**Bos taurus EXOSC6, Exosome complex component MTR3 [A8E4R4]**

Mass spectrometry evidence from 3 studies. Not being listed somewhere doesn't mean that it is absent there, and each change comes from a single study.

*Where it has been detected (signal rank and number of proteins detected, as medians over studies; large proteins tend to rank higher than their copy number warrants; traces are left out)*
* granulosa cells  rank 2900 of 4100 (1 study)
* myoblasts  rank 3200 of 4800 (1 study)
* kidney  rank 3500 of 5200 (1 study)